# At4g24100 (Protein kinase superfamily protein), Arabidopsis thaliana

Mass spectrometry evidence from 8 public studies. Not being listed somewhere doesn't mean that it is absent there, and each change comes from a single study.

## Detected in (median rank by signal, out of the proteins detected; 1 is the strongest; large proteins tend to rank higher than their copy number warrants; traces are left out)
whole plant  rank 3600 of 10000 (1 study)
root  rank 4100 of 6200 (2 studies, 3300 to 4800)
seed  rank 5400 of 7800 (1 study)

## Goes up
nitrogen starvation vs control with nitrogen, in Arabidopsis thaliana Col-0 plants: quantified only in nitrogen starvation (n=4)
nitrogen starvation vs control with nitrogen, in atg5 knockout, in Arabidopsis thaliana plants: 3-fold (n=4)
nitrogen starvation vs control with nitrogen, in atg7 knockout, in Arabidopsis thaliana plants: quantified only in atg7 N starvation (n=4)
nitrogen starvation vs control with nitrogen, in atg8 nine-gene mutant, in Arabidopsis thaliana plants: 6.8-fold (n=4)

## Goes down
10 mM KNO3 vs 1 mM KNO3, in Col-0 wild type, in roots of 11-day-old Arabidopsis thaliana seedlings: 1.6-fold (n=4)
Cvi-0 vs Col-0, imbibed seeds, monosomal fraction, in seeds of Arabidopsis thaliana accession Cvi-0 vs seeds of Arabidopsis thaliana accession Col-0: 2.9-fold (n=3)

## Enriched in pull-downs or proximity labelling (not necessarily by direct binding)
TurboID-YFP-LTI6b pull-down vs untagged Col-0 background, in streptavidin pull-downs from biotin-treated Col-0 seedlings expressing TurboID-YFP-LTI6b vs streptavidin pull-downs from biotin-treated Col-0 seedlings without TurboID construct: quantified only in LTI6b in Col-0 (n=3)
TurboID-ROP6 pull-down vs TurboID-YFP alone, both mock-treated, in streptavidin pull-downs from 7-day-old Arabidopsis thaliana seedlings expressing TurboID-Venus-ROP6 vs streptavidin pull-downs from 7-day-old Arabidopsis thaliana seedlings expressing TurboID-YFP: quantified only in ROP6 mock (n=3)